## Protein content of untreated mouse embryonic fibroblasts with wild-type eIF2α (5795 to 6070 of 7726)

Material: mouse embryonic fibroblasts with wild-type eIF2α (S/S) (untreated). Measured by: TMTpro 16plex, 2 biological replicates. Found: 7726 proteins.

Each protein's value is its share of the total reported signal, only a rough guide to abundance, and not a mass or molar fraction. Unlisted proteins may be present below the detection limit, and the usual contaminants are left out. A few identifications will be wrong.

Malonyl-CoA decarboxylase, mitochondrial (Mlycd) [Q99J39]: 15 ppm; Pyridoxal phosphate phosphatase PHOSPHO2 (Phospho2) [Q9D9M5]: 15 ppm; Ubiquitin-protein ligase E3B (Ube3b) [Q9ES34]: 15 ppm; Pseudouridylate synthase TRUB2, mitochondrial (Trub2) [Q91WG3]: 15 ppm; Zinc finger protein 740 (Znf740) [Q6NZQ6]: 15 ppm; General transcription and DNA repair factor IIH helicase subunit XPD (Ercc2) [O08811]: 15 ppm; Zinc finger protein 24 (Znf24) [Q91VN1]: 15 ppm; Inhibitor of growth protein 1 (Ing1) [Q9QXV3]: 15 ppm; Progesterone immunomodulatory binding factor 1 (Pibf1) [E9Q6K3]: 15 ppm; TBC1 domain family member 9 (Tbc1d9) [Q3UYK3]: 15 ppm; E3 ubiquitin-protein ligase MGRN1 (Mgrn1) [Q9D074]: 15 ppm; tRNA selenocysteine 1-associated protein 1 (Trnau1ap) [Q80VC6]: 15 ppm; Solute carrier family 35 member E1 (Slc35e1) [Q8CD26]: 15 ppm; DDB1- and CUL4-associated factor 11 (Dcaf11) [Q91VU6]: 15 ppm; TNF receptor-associated factor 6 (Traf6) [P70196]: 15 ppm; NAD-capped RNA hydrolase NUDT12 (Nudt12) [Q9DCN1]: 15 ppm; 4-hydroxyphenylpyruvate dioxygenase-like protein (Hpdl) [Q8K248]: 15 ppm; Pre-B-cell leukemia transcription factor-interacting protein 1 (Pbxip1) [Q3TVI8]: 15 ppm; Bridge-like lipid transfer protein family member 2 (Bltp2) [Q5SYL3]: 15 ppm; Mitochondrial genome maintenance exonuclease 1 (Mgme1) [Q9CXC3]: 15 ppm.
WD repeat-containing protein 19 (Wdr19) [Q3UGF1]: 15 ppm; Myb/SANT-like DNA-binding domain-containing protein 4 (Msantd4) [Q91YU3]: 15 ppm; Intraflagellar transport protein 80 homolog (Ift80) [Q8K057]: 15 ppm; Neugrin (Ngrn) [Q99KS2]: 15 ppm; Transforming growth factor beta receptor type 3 (Tgfbr3) [O88393]: 15 ppm; Protein phosphatase PTC7 homolog (Pptc7) [Q6NVE9]: 15 ppm; COMM domain-containing protein 5 (Commd5) [Q8R395]: 15 ppm; Transmembrane and ubiquitin-like domain-containing protein 2 (Tmub2) [Q3V209]: 15 ppm; G/T mismatch-specific thymine DNA glycosylase (Tdg) [P56581]: 15 ppm; Integrator complex assembly factor WDR73 (Wdr73) [Q9CWR1]: 15 ppm; Diphosphoinositol polyphosphate phosphohydrolase 1 (Nudt3) [Q9JI46]: 15 ppm; Receptor-type tyrosine-protein phosphatase epsilon (Ptpre) [P49446]: 15 ppm; 1-acyl-sn-glycerol-3-phosphate acyltransferase alpha (Agpat1) [O35083]: 15 ppm; CMP-N-acetylneuraminate-beta-galactosamide-alpha-2,3-sialyltransferase 2 (St3gal2) [Q11204]: 15 ppm; Mis18-binding protein 1 (Mis18bp1) [Q80WQ8]: 15 ppm; FAST kinase domain-containing protein 2, mitochondrial (Fastkd2) [Q922E6]: 15 ppm; E3 SUMO-protein ligase ZNF451 (Znf451) [Q8C0P7]: 15 ppm; Dolichol-phosphate mannosyltransferase subunit 3 (Dpm3) [Q9D1Q4]: 15 ppm; Thyroid transcription factor 1-associated protein 26 (Ccdc59) [Q8R2N0]: 15 ppm; TELO2-interacting protein 2 (Tti2) [Q8BGV4]: 15 ppm.
Small ribosomal subunit protein mS38 (Aurkaip1) [Q9DCJ7]: 15 ppm; F-box DNA helicase 1 (Fbh1) [Q8K2I9]: 14 ppm; 18S rRNA aminocarboxypropyltransferase (Tsr3) [Q5HZH2]: 14 ppm; DnaJ homolog subfamily C member 15 (Dnajc15) [Q78YY6]: 14 ppm; Diacylglycerol kinase eta (Dgkh) [D3YXJ0]: 14 ppm; Myotubularin-related protein 10 (Mtmr10) [Q7TPM9]: 14 ppm; Alpha-synuclein (Snca) [O55042]: 14 ppm; Serine/threonine-protein kinase D1 (Prkd1) [Q62101]: 14 ppm; Cytochrome P450 4V2 (Cyp4v2) [Q9DBW0]: 14 ppm; E3 ubiquitin-protein ligase Hakai (Cbll1) [Q9JIY2]: 14 ppm; Membrane-bound acylglycerophosphatidylinositol O-acyltransferase MBOAT7 (Mboat7) [Q8CHK3]: 14 ppm; Pleckstrin homology domain-containing family F member 2 (Plekhf2) [Q91WB4]: 14 ppm; 1-acyl-sn-glycerol-3-phosphate acyltransferase beta (Agpat2) [Q8K3K7]: 14 ppm; Receptor-type tyrosine-protein phosphatase eta (Ptprj) [Q64455]: 14 ppm; Phospholysine phosphohistidine inorganic pyrophosphate phosphatase (Lhpp) [Q9D7I5]: 14 ppm; Vacuolar protein sorting-associated protein 8 homolog (Vps8) [Q0P5W1]: 14 ppm; Geminin (Gmnn) [O88513]: 14 ppm; PDZ and LIM domain protein 4 (Pdlim4) [P70271]: 14 ppm; Protein C-ets-1 (Ets1) [P27577]: 14 ppm; Zinc finger CCHC-type and RNA-binding motif-containing protein 1 (Zcrb1) [Q9CZ96]: 14 ppm.
Stromal membrane-associated protein 2 (Smap2) [Q7TN29]: 14 ppm; DDB1- and CUL4-associated factor 10 (Dcaf10) [A2AKB9]: 14 ppm; F-box/WD repeat-containing protein 5 (Fbxw5) [Q9QXW2]: 14 ppm; Kelch domain-containing protein 2 (Klhdc2) [Q4G5Y1]: 14 ppm; E3 ubiquitin-protein ligase RNF216 (Rnf216) [P58283]: 14 ppm; Transcription factor IIIA (Gtf3a) [Q8VHT7]: 14 ppm; Decapping and exoribonuclease protein (Dxo) [O70348]: 14 ppm; Protein tweety homolog 3 (Ttyh3) [Q6P5F7]: 14 ppm; PIN2/TERF1-interacting telomerase inhibitor 1 (Pinx1) [Q9CZX5]: 14 ppm; Centrobin (Cntrob) [Q8CB62]: 14 ppm; Corepressor interacting with RBPJ 1 (Cir1) [Q9DA19]: 14 ppm; Trophoblast glycoprotein (Tpbg) [Q9Z0L0]: 14 ppm; Angiogenic factor with G patch and FHA domains 1 (Aggf1) [Q7TN31]: 14 ppm; Di-N-acetylchitobiase (Ctbs) [Q8R242]: 14 ppm; Peptide chain release factor 1-like, mitochondrial (Mtrf1l) [Q8BJU9]: 14 ppm; 5-taurinomethyluridine-[tRNA] synthase subunit MTO1, mitochondrial (Mto1) [Q923Z3]: 14 ppm; ATPase family, AAA domain containing 2B (Atad2b) [E9Q166]: 14 ppm; Retinal rod rhodopsin-sensitive cGMP 3',5'-cyclic phosphodiesterase subunit delta (Pde6d) [O55057]: 14 ppm; Protein Mis18-alpha (Mis18a) [Q9CZJ6]: 14 ppm; Casein kinase I isoform gamma-1 (Csnk1g1) [Q8BTH8]: 14 ppm.
Zinc finger CCHC domain-containing protein 17 (Zcchc17) [Q9ESX4]: 14 ppm; Eukaryotic translation initiation factor 1b (Eif1b) [Q9CXU9]: 14 ppm; RNA-binding protein 12B-A (Rbm12b1) [Q80YR9]: 14 ppm; Centrosome-associated protein CEP250 (Cep250) [Q60952]: 14 ppm; DCN1-like protein 2 (Dcun1d2) [Q8BZJ7]: 14 ppm; Ankyrin repeat domain-containing protein SOWAHC (Sowahc) [Q8C0J6]: 14 ppm; WW domain-containing oxidoreductase (Wwox) [Q91WL8]: 14 ppm; Alpha-globin transcription factor CP2 (Tfcp2) [Q9ERA0]: 14 ppm; Rho GTPase-activating protein 28 (Arhgap28) [Q8BN58]: 14 ppm; FHF complex subunit HOOK-interacting protein 1B (Fhip1b) [Q3U2I3]: 14 ppm; SAC3 domain-containing protein 1 (Sac3d1) [A6H687]: 14 ppm; Disintegrin and metalloproteinase domain-containing protein 15 (Adam15) [O88839]: 14 ppm; Transcriptional regulator Kaiso (Zbtb33) [Q8BN78]: 14 ppm; 1-acyl-sn-glycerol-3-phosphate acyltransferase gamma (Agpat3) [Q9D517]: 14 ppm; Activity-dependent neuroprotector homeobox protein 2 (Adnp2) [Q8CHC8]: 14 ppm; Membrane-bound transcription factor site-1 protease (Mbtps1) [Q9WTZ2]: 14 ppm; Exonuclease 3'-5' domain-containing protein 2 (Exd2) [Q8VEG4]: 14 ppm; Nuclear exosome regulator NRDE2 (Nrde2) [Q80XC6]: 14 ppm; Adipose-secreted signaling protein (Adissp) [Q9D1K7]: 14 ppm; Myb/SANT-like DNA-binding domain-containing protein 2 (Msantd2) [Q6NZR2]: 14 ppm.
Transmembrane protein 65 (Tmem65) [Q4VAE3]: 14 ppm; Phosphoprotein associated with glycosphingolipid-enriched microdomains 1 (Pag1) [Q3U1F9]: 14 ppm; Ras-related protein Rab-28 (Rab28) [Q99KL7]: 14 ppm; Zinc finger CCCH domain-containing protein 8 (Zc3h8) [Q9JJ48]: 14 ppm; tRNA (guanine(10)-N(2))-methyltransferase TRMT11 (Trmt11) [Q9CWH5]: 14 ppm; Abscission/NoCut checkpoint regulator (Zfyve19) [Q9DAZ9]: 14 ppm; TBC1 domain family member 22A (Tbc1d22a) [Q8R5A6]: 14 ppm; Tripartite motif-containing protein 44 (Trim44) [Q9QXA7]: 14 ppm; Coordinator of PRMT5 and differentiation stimulator (Coprs) [Q9CQ13]: 14 ppm; MOB kinase activator 2 (Mob2) [Q8VI63]: 14 ppm; Lipoyl amidotransferase LIPT1, mitochondrial (Lipt1) [Q8VCM4]: 14 ppm; Syntaxin-binding protein 5 (Stxbp5) [Q8K400]: 14 ppm; sn-1-specific diacylglycerol lipase ABHD11 (Abhd11) [Q8K4F5]: 14 ppm; Proteolipid protein 2 (Plp2) [Q9R1Q7]: 14 ppm; Histone-lysine N-methyltransferase SMYD3 (Smyd3) [Q9CWR2]: 14 ppm; GPN-loop GTPase 2 (Gpn2) [Q8VEJ1]: 14 ppm; Probable tRNA (uracil-O(2)-)-methyltransferase (Trmt44) [Q9D2Q2]: 14 ppm; Guanine nucleotide-binding protein subunit beta-4 (Gnb4) [P29387]: 14 ppm; Armadillo repeat containing, X-linked 4 (Armcx4) [E9PWM3]: 14 ppm; RWD domain-containing protein 4 (Rwdd4) [Q9CPR1]: 14 ppm.
Transmembrane emp24 domain-containing protein 3 (Tmed3) [Q78IS1]: 14 ppm; Transcription initiation factor IIA subunit 1 (Gtf2a1) [Q99PM3]: 14 ppm; Lysine-specific demethylase 9 (Rsbn1) [Q80T69]: 14 ppm; GPN-loop GTPase 1 (Gpn1) [Q8VCE2]: 14 ppm; Ubiquinol-cytochrome-c reductase complex assembly factor 3 (Uqcc3) [Q8K2T4]: 14 ppm; Protein salvador homolog 1 (Sav1) [Q8VEB2]: 14 ppm; Transcription factor MafG (Mafg) [O54790]: 13 ppm; Torsin-2A (Tor2a) [Q8R1J9]: 13 ppm; Rho GTPase-activating protein 24 (Arhgap24) [Q8C4V1]: 13 ppm; Hexosyltransferase (Chpf2) [Q3UU43]: 13 ppm; Zinc finger and SCAN domain-containing protein 26 (Zscan26) [Q5RJ54]: 13 ppm; Phosphatidylinositol 3-kinase regulatory subunit gamma (Pik3r3) [Q64143]: 13 ppm; SCL-interrupting locus protein homolog (Stil) [Q60988]: 13 ppm; Microtubule-associated serine/threonine-protein kinase 3 (Mast3) [Q3U214]: 13 ppm; Sulfite oxidase, mitochondrial (Suox) [Q8R086]: 13 ppm; FGFR1 oncogene partner 2 homolog (Fgfr1op2) [Q9CRA9]: 13 ppm; Ectonucleotide pyrophosphatase/phosphodiesterase family member 1 (Enpp1) [P06802]: 13 ppm; WAS/WASL-interacting protein family member 1 (Wipf1) [Q8K1I7]: 13 ppm; Transport and Golgi organization 2 homolog (Tango2) [P54797]: 13 ppm; Amyloid protein-binding protein 2 (Appbp2) [Q9DAX9]: 13 ppm.
Rho-related GTP-binding protein RhoC (Rhoc) [Q62159]: 13 ppm; Immunoglobulin superfamily member 3 (Igsf3) [Q6ZQA6]: 13 ppm; Polyhomeotic-like protein 3 (Phc3) [Q8CHP6]: 13 ppm; Phosphoinositide phospholipase C (Plcb4) [V9GXQ9]: 13 ppm; 1-acylglycerol-3-phosphate O-acyltransferase ABHD5 (Abhd5) [Q9DBL9]: 13 ppm; Tectonin beta-propeller repeat containing 2 (Tecpr2) [Q3UH45]: 13 ppm; Derlin-2 (Derl2) [Q8BNI4]: 13 ppm; Polyamine deacetylase HDAC10 (Hdac10) [Q6P3E7]: 13 ppm; Zinc finger protein 219 (Znf219) [Q6IQX8]: 13 ppm; Activated CDC42 kinase 1 (Tnk2) [O54967]: 13 ppm; Mitochondrial nicotinamide adenine dinucleotide transporter SLC25A51 (Slc25a51) [Q5HZI9]: 13 ppm; Lysophosphatidic acid receptor 4 (Lpar4) [Q8BLG2]: 13 ppm; E3 ubiquitin-protein ligase E3D (Ube3d) [Q8BX13]: 13 ppm; Golgi-associated kinase 1B (Gask1b) [Q3UPI1]: 13 ppm; Hyaluronidase-2 (Hyal2) [O35632]: 13 ppm; Glutathione hydrolase 7 (Ggt7) [Q99JP7]: 13 ppm; AP complex subunit sigma (Ap1s2) [Q8BW87]: 13 ppm; Zinc finger BED domain-containing protein 3 (Zbed3) [Q9D0L1]: 13 ppm; Ras GTPase-activating protein 2 (Rasa2) [P58069]: 13 ppm; Proton-coupled zinc antiporter SLC30A9, mitochondrial (Slc30a9) [Q5IRJ6]: 13 ppm.
GTP-binding protein (Ifi47) [Q61635]: 13 ppm; Stimulator of interferon genes protein (Sting1) [Q3TBT3]: 13 ppm; ATP synthase mitochondrial F1 complex assembly factor 2 (Atpaf2) [Q91YY4]: 13 ppm; Centrosomal protein 20 (Cep20) [Q9CZS3]: 13 ppm; Putative GTP-binding protein 6 (Gtpbp6) [Q3U6U5]: 13 ppm; Transcriptional adapter 3 (Tada3) [Q8R0L9]: 13 ppm; Serine/threonine-protein kinase tousled-like 1 (Tlk1) [Q8C0V0]: 13 ppm; Guanine nucleotide-binding protein subunit alpha-12 (Gna12) [P27600]: 13 ppm; Pyrroline-5-carboxylate reductase 1, mitochondrial (Pycr1) [Q922W5]: 13 ppm; Ataxin-1 (Atxn1) [P54254]: 13 ppm; Sorting nexin-30 (Snx30) [Q8CE50]: 13 ppm; CREB-regulated transcription coactivator 2 (Crtc2) [Q3U182]: 13 ppm; Armadillo repeat-containing X-linked protein 3 (Armcx3) [Q8BHS6]: 13 ppm; All trans-polyprenyl-diphosphate synthase PDSS1 (Pdss1) [Q33DR2]: 13 ppm; Mitochondrial ribonuclease P catalytic subunit (Prorp) [Q8JZY4]: 13 ppm; Zinc finger CCCH-type antiviral protein 1-like (Zc3hav1l) [Q8BFR1]: 13 ppm; Dudulin (Steap1) [Q924Z2]: 13 ppm; Histone acetyltransferase KAT6A (Kat6a) [Q8BZ21]: 13 ppm; Centrosomal protein of 63 kDa (Cep63) [Q3UPP8]: 13 ppm; Glycosaminoglycan xylosylkinase (Fam20b) [Q8VCS3]: 13 ppm.
Rab-3A-interacting protein (Rab3ip) [Q68EF0]: 13 ppm; Diacylglycerol kinase zeta (Dgkz) [Q80UP3]: 13 ppm; R3hdm1 protein (R3hdm1) [B9EHE8]: 13 ppm; E3 ubiquitin-protein ligase TM129 (Tmem129) [Q8K304]: 13 ppm; Proline-serine-threonine phosphatase-interacting protein 2 (Pstpip2) [Q99M15]: 13 ppm; Kynurenine--oxoglutarate transaminase 3 (Kyat3) [Q71RI9]: 13 ppm; RNA-binding protein 24 (Rbm24/Rbm38) [D3Z4I3]: 13 ppm; Krueppel-like factor 16 (Klf16) [P58334]: 13 ppm; WD repeat-containing protein 35 (Wdr35) [Q8BND3]: 13 ppm; Mitochondrial translation release factor in rescue (Mtrfr) [Q80VP5]: 13 ppm; Histone lysine demethylase PHF8 (Phf8) [Q80TJ7]: 13 ppm; Protein FAM210A (Fam210a) [Q8BGY7]: 13 ppm; BRCA1-A complex subunit Abraxas 1 (Abraxas1) [Q8BPZ8]: 13 ppm; Lethal(3)malignant brain tumor-like protein 3 (L3mbtl3) [Q8BLB7]: 13 ppm; Structural maintenance of chromosomes protein 1B (Smc1b) [Q920F6]: 13 ppm; Zinc fingers and homeoboxes protein 3 (Zhx3) [Q8C0Q2]: 13 ppm; BPTF-associated chromatin complex component 1 (Bacc1) [Q9DCT6]: 13 ppm; DnaJ homolog subfamily C member 16 (Dnajc16) [Q80TN4]: 13 ppm; Leucine-rich repeat-containing protein 45 (Lrrc45) [Q8CIM1]: 13 ppm; Microtubule cross-linking factor 1 (Mtcl1) [Q3UHU5]: 13 ppm.
Carboxy-terminal domain RNA polymerase II polypeptide A small phosphatase 1 (Ctdsp1) [P58466]: 13 ppm; Poly [ADP-ribose] polymerase tankyrase-1 (Tnks) [Q6PFX9]: 13 ppm; FH2 domain-containing protein 1 (Fhdc1) [Q3ULZ2]: 13 ppm; Exostosin-like 2 (Extl2) [Q9ES89]: 13 ppm; Coronin-1A (Coro1a) [O89053]: 13 ppm; Peroxisomal membrane protein 11B (Pex11b) [Q9Z210]: 13 ppm; Small ribosomal subunit protein uS12m (Mrps12) [O35680]: 13 ppm; Proton-coupled zinc antiporter SLC30A1 (Slc30a1) [Q60738]: 13 ppm; 52 kDa repressor of the inhibitor of the protein kinase (Thap12) [Q9CUX1]: 13 ppm; Prostaglandin reductase 2 (Ptgr2) [Q8VDQ1]: 13 ppm; Serine/threonine-protein phosphatase 4 regulatory subunit 4 (Ppp4r4) [Q8C0Y0]: 13 ppm; ORC ubiquitin ligase 1 (Obi1) [Q8K2Y0]: 13 ppm; TBC1 domain family member 31 (Tbc1d31) [Q6NXY1]: 13 ppm; Inhibitor of growth family, member 3 (Ing3) [D3YX13]: 13 ppm; Probable peptidyl-tRNA hydrolase (Ptrh1) [Q8BW00]: 13 ppm; Neogenin (Neo1) [P97798]: 13 ppm; BAR/IMD domain-containing adapter protein 2-like 1 (Baiap2l1) [Q9DBJ3]: 13 ppm; Zinc finger protein 512 (Znf512) [Q69Z99]: 13 ppm; m7GpppN-mRNA hydrolase (Dcp2) [Q9CYC6]: 13 ppm; Rab11 family-interacting protein 2 (Rab11fip2) [G3XA57]: 13 ppm.
Phosphatidylinositol glycan anchor biosynthesis, class G (Pigg) [D3YTQ6]: 13 ppm; F-box only protein 9 (Fbxo9) [Q8BK06]: 13 ppm; BTB/POZ domain-containing protein KCTD15 (Kctd15) [Q8K0E1]: 13 ppm; 1-phosphatidylinositol 4,5-bisphosphate phosphodiesterase epsilon-1 (Plce1) [Q8K4S1]: 13 ppm; SWI/SNF-related matrix-associated actin-dependent regulator of chromatin subfamily D member 3 (Smarcd3) [Q6P9Z1]: 13 ppm; Syntaxin-binding protein 4 (Stxbp4) [Q9WV89]: 13 ppm; Spermatogenesis-associated protein 2 (Spata2) [Q8K004]: 13 ppm; Transmembrane and coiled-coil domain-containing protein 6 (Tmco6) [Q8BQX5]: 13 ppm; Pyruvate dehydrogenase phosphatase regulatory subunit, mitochondrial (Pdpr) [Q7TSQ8]: 13 ppm; AP-1 complex subunit sigma-1A (Ap1s1) [P61967]: 13 ppm; Lysine-specific demethylase 4C (Kdm4c) [Q8VCD7]: 13 ppm; Leucine-rich repeat-containing protein 49 (Lrrc49) [Q91YK0]: 13 ppm; Transcription initiation factor IIA subunit 2 (Gtf2a2) [Q80ZM7]: 13 ppm; INO80 complex subunit C (Ino80c) [Q8BHA0]: 12 ppm; Zinc finger protein ZFPM2 (Zfpm2) [Q8CCH7]: 12 ppm; Activating molecule in BECN1-regulated autophagy protein 1 (Ambra1) [A2AH22]: 12 ppm; Tyrosine-protein phosphatase non-receptor type substrate 1 (Sirpa) [P97797]: 12 ppm; Mitochondrial adenyl nucleotide antiporter SLC25A25 (Slc25a25) [A2ASZ8]: 12 ppm; E3 ubiquitin-protein ligase RNF185 (Rnf185) [Q91YT2]: 12 ppm; tRNA wybutosine-synthesizing protein 3 homolog (Tyw3) [Q8BSA9]: 12 ppm.
NADH dehydrogenase [ubiquinone] 1 alpha subcomplex assembly factor 8 (Ndufaf8) [A2AMZ4]: 12 ppm; Guided entry of tail-anchored proteins factor CAMLG (Camlg) [P49070]: 12 ppm; Glutamine--fructose-6-phosphate aminotransferase [isomerizing] 2 (Gfpt2) [Q9Z2Z9]: 12 ppm; Probable ATP-dependent RNA helicase DHX35 (Dhx35) [A2ACQ1]: 12 ppm; CLK4-associating serine/arginine rich protein (Clasrp) [Q8CFC7]: 12 ppm; Upstream stimulatory factor 1 (Usf1) [Q61069]: 12 ppm; Regulator of G-protein signaling 10 (Rgs10) [Q9CQE5]: 12 ppm; Nuclear receptor-binding factor 2 (Nrbf2) [Q8VCQ3]: 12 ppm; Synaptotagmin-like protein 2 (Sytl2) [Q99N50]: 12 ppm; Little elongation complex subunit 2 (Ice2) [Q3UZ18]: 12 ppm; Peroxisomal 2,4-dienoyl-CoA reductase [(3E)-enoyl-CoA-producing] (Decr2) [Q9WV68]: 12 ppm; OX-2 membrane glycoprotein (Cd200) [O54901]: 12 ppm; Tudor-interacting repair regulator protein (Nudt16l1) [Q8VHN8]: 12 ppm; U6 snRNA phosphodiesterase 1 (Usb1) [Q91W78]: 12 ppm; NFATC2-interacting protein (Nfatc2ip) [O09130]: 12 ppm; tRNA-specific adenosine deaminase 1 (Adat1) [Q9JHI2]: 12 ppm; Cysteine and histidine-rich protein 1 (Cyhr1) [Q9QXA1]: 12 ppm; Kelch repeat and BTB domain-containing protein 4 (Kbtbd4) [Q8R179]: 12 ppm; Probable splicing factor YJU2B (Yju2b) [Q9D516]: 12 ppm; NADH-ubiquinone oxidoreductase chain 4 (Mtnd4) [P03911]: 12 ppm.
Trafficking protein particle complex subunit 2-like protein (Trappc2l) [Q9JME7]: 12 ppm; GPI alpha-1,2-mannosyltransferase 3 (Pigb) [Q9JJQ0]: 12 ppm; Forkhead box protein K2 (Foxk2) [Q3UCQ1]: 12 ppm; DNA-directed RNA polymerase III subunit RPC8 (Polr3h) [Q9D2C6]: 12 ppm; Sigma intracellular receptor 2 (Tmem97) [Q8VD00]: 12 ppm; Thioredoxin-interacting protein (Txnip) [Q8BG60]: 12 ppm; UPF0688 protein C1orf174 homolog (A430005L14Rik) [Q80WR5]: 12 ppm; Zinc finger protein 277 (Znf277) [E9Q6D6]: 12 ppm; F-box only protein 25 (Fbxo25) [Q9D2Y6]: 12 ppm; Transforming growth factor beta regulator 1 (Tbrg1) [Q3UB74]: 12 ppm; Male-enhanced antigen 1 (Mea1) [Q64327]: 12 ppm; N-alpha-acetyltransferase 20 (Naa20) [P61600]: 12 ppm; Ubiquitin carboxyl-terminal hydrolase 30 (Usp30) [Q3UN04]: 12 ppm; MIF4G domain-containing protein (Mif4gd) [Q3UBZ5]: 12 ppm; Zinc finger protein OZF (Znf146) [Q8BQN6]: 12 ppm; Nuclear transcription factor Y subunit gamma (Nfyc) [P70353]: 12 ppm.